== Protein composition of mouse splenic red pulp macrophages at steady state (rows 1–279 of 6420) ==

Red pulp macrophages were isolated from the spleens of healthy, untreated mice, and their whole-cell proteome was measured by label-free mass spectrometry. These macrophages engulf ageing red blood cells and recycle their iron. They break down heme with heme oxygenase and store the released iron in ferritin.

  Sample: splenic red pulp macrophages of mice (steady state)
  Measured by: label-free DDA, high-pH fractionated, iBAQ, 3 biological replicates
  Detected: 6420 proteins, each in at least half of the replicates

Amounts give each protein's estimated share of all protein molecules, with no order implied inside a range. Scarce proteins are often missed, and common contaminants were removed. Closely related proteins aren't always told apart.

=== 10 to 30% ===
gene,protein
H4c1,Histone H4

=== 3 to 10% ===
gene name,name
Actb,"Actin, cytoplasmic 1"
H2ac12/H2aj/H2ac15/…,Histone H2A type 1-H
H2bc18/Hist1h2bp/H2bc12/…,Histone H2B type 2-B
H3c2/H3c1/H3-3a/…,Histone H3.2

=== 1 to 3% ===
gene,protein name
Ftl1,Ferritin light chain 1
H1-2,Histone H1.2

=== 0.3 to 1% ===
gene,protein name
Cfl1,Cofilin-1
Cse1l,Exportin-2
Ctsb,Cathepsin B
Ctsd,Cathepsin D
Cyb5a,Cytochrome b5
Fth1,Ferritin heavy chain
Gapdh,Glyceraldehyde-3-phosphate dehydrogenase
H1-0,Histone H1.0
H1-4,Histone H1.4
H1-5,Histone H1.5
H2az2/H2az1,Histone H2A.V
Hmox1,Heme oxygenase 1
Hspa5,Endoplasmic reticulum chaperone BiP
Lcp1,Plastin-2
Pfn1,Profilin-1
Ppia,Peptidyl-prolyl cis-trans isomerase A
Prdx1,Peroxiredoxin-1
Psap,Prosaposin
Slc25a5,ADP/ATP translocase 2
Sod1,Superoxide dismutase [Cu-Zn]

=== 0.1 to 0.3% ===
gene,protein name
Actn1,Alpha-actinin-1
Actr2,Actin-related protein 2
Actr3,Actin-related protein 3
Aif1,Allograft inflammatory factor 1
Aldh2,"Aldehyde dehydrogenase, mitochondrial"
Anp32a,Acidic leucine-rich nuclear phosphoprotein 32 family member A
Anxa5,Annexin A5
Arhgdia,Rho GDP-dissociation inhibitor 1
Arpc1b,Actin-related protein 2/3 complex subunit 1B
Arpc2,Actin-related protein 2/3 complex subunit 2
Arpc4,Actin-related protein 2/3 complex subunit 4
Arpc5,Actin-related protein 2/3 complex subunit 5
Asah1,Acid ceramidase
Atox1,Copper transport protein ATOX1
Atp5f1a,"ATP synthase F(1) complex subunit alpha, mitochondrial"
Atp5f1b,"ATP synthase F(1) complex catalytic subunit beta, mitochondrial"
Atp5pd,"ATP synthase peripheral stalk subunit d, mitochondrial"
Blvrb,Flavin reductase (NADPH)
Calm1,Calmodulin
Calr,Calreticulin
Cap1,Adenylyl cyclase-associated protein 1
Capza2,F-actin-capping protein subunit alpha-2
Capzb,F-actin-capping protein subunit beta
Cd68,Macrosialin
Cndp2,Cytosolic non-specific dipeptidase
Coro1a,Coronin-1A
Cotl1,Coactosin-like protein
Cox4i1,"Cytochrome c oxidase subunit 4 isoform 1, mitochondrial"
Cox5a,"Cytochrome c oxidase subunit 5A, mitochondrial"
Cox7a2,"Cytochrome c oxidase subunit 7A2, mitochondrial"
Ctsz,Cathepsin Z
Cycs,"Cytochrome c, somatic"
Ear6,Ear6 protein
Eef1a1,Elongation factor 1-alpha 1
Eno1,Alpha-enolase
Erh,Enhancer of rudimentary homolog
F11r,Junctional adhesion molecule A
Fcer1g,High affinity immunoglobulin epsilon receptor subunit gamma
Glrx,Glutaredoxin-1
Glud1,"Glutamate dehydrogenase 1, mitochondrial"
H1-1,Histone H1.1
H1-3,Histone H1.3
Hmgb1,High mobility group protein B1
Hmgb2,High mobility group protein B2
Hnrnpa2b1,Heterogeneous nuclear ribonucleoproteins A2/B1
Hnrnpa3,Heterogeneous nuclear ribonucleoprotein A3
Hsp90ab1,Heat shock protein HSP 90-beta
Hsp90b1,Endoplasmin
Hspa8,Heat shock cognate 71 kDa protein
Hspe1,"10 kDa heat shock protein, mitochondrial"
Lgals3,Galectin-3
Lyz1,Lysozyme C-1
Macroh2a1,Core histone macro-H2A.1
Mdh1,"Malate dehydrogenase, cytoplasmic"
Mdh2,"Malate dehydrogenase, mitochondrial"
Mtatp8,ATP synthase F(0) complex subunit 8
Myl12b,Myosin regulatory light chain 12B
Myl6,Myosin light polypeptide 6
Ndufa4,Cytochrome c oxidase subunit NDUFA4
Npc2,NPC intracellular cholesterol transporter 2
Pdia3,Protein disulfide-isomerase A3
Pld3,5'-3' exonuclease PLD3
Ppib,Peptidyl-prolyl cis-trans isomerase B
Prg2,Bone marrow proteoglycan
Ptma,Prothymosin alpha
Rab7a,Ras-related protein Rab-7a
Rac1/Rac3,Ras-related C3 botulinum toxin substrate 1
Ran/Rasl2-9,GTP-binding nuclear protein Ran
Reep5,Receptor expression-enhancing protein
Rpl14,Large ribosomal subunit protein eL14
Rpl22,Large ribosomal subunit protein eL22
Rpl23a,Large ribosomal subunit protein uL23
Rpl35,Large ribosomal subunit protein uL29
Rplp2,Large ribosomal subunit protein P2
Rps20,Small ribosomal subunit protein uS10
Rps25,Small ribosomal subunit protein eS25
Sh3bgrl3,SH3 domain-binding glutamic acid-rich-like protein 3
Sumo3,Small ubiquitin-related modifier 3
Taldo1,Transaldolase
Tkt,Transketolase
Tmsb4x,Thymosin beta-4
Tpm3,Tropomyosin alpha-3 chain
Tuba1b,Tubulin alpha-1B chain
Txn,Thioredoxin
Uba52/Ubb/Ubc,Ubiquitin-ribosomal protein eL40 fusion protein
Ywhae,14-3-3 protein epsilon
Ywhaz,14-3-3 protein zeta/delta

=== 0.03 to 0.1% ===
symbol,protein
Acadl,"Long-chain specific acyl-CoA dehydrogenase, mitochondrial"
Aco2,"Aconitate hydratase, mitochondrial"
Acsf2,"Medium-chain acyl-CoA ligase ACSF2, mitochondrial"
Akr1a1,Aldo-keto reductase family 1 member A1
Akr1b1,Aldo-keto reductase family 1 member B1
Alb,Albumin
Aldoa,Fructose-bisphosphate aldolase A
Anxa6,Annexin
Arf1/Arf3,ADP-ribosylation factor 1
Arl8a,ADP-ribosylation factor-like protein 8A
Atp5f1c,"ATP synthase F(1) complex subunit gamma, mitochondrial"
Atp5f1d,"ATP synthase F(1) complex subunit delta, mitochondrial"
Atp5me,"ATP synthase F(0) complex subunit e, mitochondrial"
Atp5mf,"ATP synthase F(0) complex subunit f, mitochondrial"
Atp5mk,"ATP synthase F(0) complex subunit k, mitochondrial"
Atp5pf,"ATP synthase peripheral stalk subunit F6, mitochondrial"
Atp5po,"ATP synthase peripheral stalk subunit OSCP, mitochondrial"
Atp6v0d1,V-type proton ATPase subunit d 1
Atp6v1g1,V-type proton ATPase subunit G 1
Basp1,Brain acid soluble protein 1
Bcat2,"Branched-chain-amino-acid aminotransferase, mitochondrial"
Blvra,Biliverdin reductase A
Canx,Calnexin
Cat,Catalase
Cbx3,Chromobox protein homolog 3
Cd74,H-2 class II histocompatibility antigen gamma chain
Chil3,Chitinase-like protein 3
Ckb,Creatine kinase B-type
Clic1,Chloride intracellular channel protein 1
Clta,Clathrin light chain A
Cltc,Clathrin heavy chain 1
Coro1b,Coronin-1B
Cox17,Cytochrome c oxidase copper chaperone
Cox5b,"Cytochrome c oxidase subunit 5B, mitochondrial"
Cox6c,Cytochrome c oxidase subunit 6C
Ctsa,Lysosomal protective protein
Ctsc,Dipeptidyl peptidase 1
Ctss,Cathepsin S
Cyb5r3,NADH-cytochrome b5 reductase 3
Dad1,Dolichyl-diphosphooligosaccharide--protein glycosyltransferase subunit DAD1
Ear2,Eosinophil cationic protein 2
Eef2,Elongation factor 2
Efhd2,EF-hand domain-containing protein D2
Eif4a1,Eukaryotic initiation factor 4A-I
Eif5a/Eif5a2,Eukaryotic translation initiation factor 5A-1
Erlin2,Erlin-2
Erp29,Endoplasmic reticulum resident protein 29
Etfa,"Electron transfer flavoprotein subunit alpha, mitochondrial"
Etfb,Electron transfer flavoprotein subunit beta
Fabp5,Fatty acid-binding protein 5
Fus,RNA-binding protein FUS
Gdi2,Rab GDP dissociation inhibitor beta
Gnai2,Guanine nucleotide-binding protein G(i) subunit alpha-2
Gnb1,Guanine nucleotide-binding protein G(I)/G(S)/G(T) subunit beta-1
Gng5,Guanine nucleotide-binding protein G(I)/G(S)/G(O) subunit gamma-5
Gpx1,Glutathione peroxidase 1
H2-Aa,"H-2 class II histocompatibility antigen, A-U alpha chain"
H2-Ab1,"H-2 class II histocompatibility antigen, A beta chain"
H2-D1,"H-2 class I histocompatibility antigen, D-B alpha chain"
Hadha,"Trifunctional enzyme subunit alpha, mitochondrial"
Hebp1,Heme-binding protein 1
Hexb,Beta-hexosaminidase subunit beta
Hint1,Adenosine 5'-monophosphoramidase HINT1
Hnrnpd,Heterogeneous nuclear ribonucleoprotein D0
Hnrnpk,Heterogeneous nuclear ribonucleoprotein K
Hspd1,"60 kDa heat shock protein, mitochondrial"
Idh1,Isocitrate dehydrogenase [NADP] cytoplasmic
Ifi30,Gamma-interferon-inducible lysosomal thiol reductase
Iqgap1,Ras GTPase-activating-like protein IQGAP1
Itgad,Integrin alpha-D
Ivd,"Isovaleryl-CoA dehydrogenase, mitochondrial"
Lamp1,Lysosome-associated membrane glycoprotein 1
Ldha,L-lactate dehydrogenase A chain
Lgals1,Galectin-1
Lmnb1,Lamin-B1
Lyz2,Lysozyme C-2
Marcks,Myristoylated alanine-rich C-kinase substrate
Msn,Moesin
Myh9,Myosin-9
Nceh1,Neutral cholesterol ester hydrolase 1
Ngp,Neutrophilic granule protein
Nme2,Nucleoside diphosphate kinase B
Npm1,Nucleophosmin
P4hb,Protein disulfide-isomerase
Park7,Parkinson disease protein 7 homolog
Pdia4,Protein disulfide-isomerase A4
Pdia6,Protein disulfide-isomerase A6
Pf4,Platelet factor 4
Pgk1,Phosphoglycerate kinase 1
Pkm,Pyruvate kinase PKM
Plbd1,Phospholipase B-like 1
Ppt1,Palmitoyl-protein thioesterase 1
Prdx2,Peroxiredoxin-2
Prdx4,Peroxiredoxin-4
Prdx5,"Peroxiredoxin-5, mitochondrial"
Psme1,Proteasome activator complex subunit 1
Ptpn6,Tyrosine-protein phosphatase non-receptor type 6
Rab10,Ras-related protein Rab-10
Rab11b,Ras-related protein Rab-11B
Rab5c,Ras-related protein Rab-5C
Rab6a,Ras-related protein Rab-6A
Rap1b,Ras-related protein Rap-1b
Rcc1,Regulator of chromosome condensation
Rhoa,Transforming protein RhoA
Rhog,Rho-related GTP-binding protein RhoG
Rpl10a,Large ribosomal subunit protein uL1
Rpl12,Large ribosomal subunit protein uL11
Rpl13,Large ribosomal subunit protein eL13
Rpl13a,Large ribosomal subunit protein uL13
Rpl18,Large ribosomal subunit protein eL18
Rpl19,Large ribosomal subunit protein eL19
Rpl26,Large ribosomal subunit protein uL24
Rpl27,Large ribosomal subunit protein eL27
Rpl27a,Large ribosomal subunit protein uL15
Rpl30,Large ribosomal subunit protein eL30
Rpl36,Large ribosomal subunit protein eL36
Rpl4,Large ribosomal subunit protein uL4
Rpl6,Large ribosomal subunit protein eL6
Rpl7,Large ribosomal subunit protein uL30
Rpl7a,Large ribosomal subunit protein eL8
Rpl8,Large ribosomal subunit protein uL2
Rpl9,Large ribosomal subunit protein uL6
Rplp0,Large ribosomal subunit protein uL10
Rps11,Small ribosomal subunit protein uS17
Rps12,Small ribosomal subunit protein eS12
Rps14,Small ribosomal subunit protein uS11
Rps16,Small ribosomal subunit protein uS9
Rps18,Small ribosomal subunit protein uS13
Rps19,Small ribosomal subunit protein eS19
Rps27l,Small ribosomal subunit protein eS27-like
Rps28,Small ribosomal subunit protein eS28
Rps3,Small ribosomal subunit protein uS3
Rps6,Small ribosomal subunit protein eS6
Rps8,Small ribosomal subunit protein eS8
Rps9,Small ribosomal subunit protein uS4
Rpsa,Small ribosomal subunit protein uS2
S100a9,Protein S100-A9
Samhd1,Deoxynucleoside triphosphate triphosphohydrolase SAMHD1
Sdha,"Succinate dehydrogenase [ubiquinone] flavoprotein subunit, mitochondrial"
Sdhb,"Succinate dehydrogenase [ubiquinone] iron-sulfur subunit, mitochondrial"
Serpinb6,Serpin B6
Set,Protein SET
Slc25a3,Solute carrier family 25 member 3
Slc40a1,Ferroportin
Snrpd1,Small nuclear ribonucleoprotein Sm D1
Snrpd2,Small nuclear ribonucleoprotein Sm D2
Snrpd3,Small nuclear ribonucleoprotein Sm D3
Spcs1,Signal peptidase complex subunit 1
Srsf1,Serine/arginine-rich splicing factor 1
Stom,Stomatin
Syngr2,Synaptogyrin-2
Tagln2,Transgelin-2
Tgm2,Protein-glutamine gamma-glutamyltransferase 2
Tmed10,Transmembrane emp24 domain-containing protein 10
Tpi1,Triosephosphate isomerase
Tubb4b,Tubulin beta-4B chain
Ube2n,Ubiquitin-conjugating enzyme E2 N
Uqcrc1,"Cytochrome b-c1 complex subunit 1, mitochondrial"
Uqcrc2,"Cytochrome b-c1 complex subunit 2, mitochondrial"
Vcp,Transitional endoplasmic reticulum ATPase
Vdac1,Non-selective voltage-gated ion channel VDAC1
Vdac2,Non-selective voltage-gated ion channel VDAC2
Vim,Vimentin
Wdr1,WD repeat-containing protein 1
Ywhab,14-3-3 protein beta/alpha

Heme and iron recycling proteins are prominent: heme oxygenase 1, both ferritin chains and flavin reductase (BLVRB) all rank among the most abundant non-histone proteins.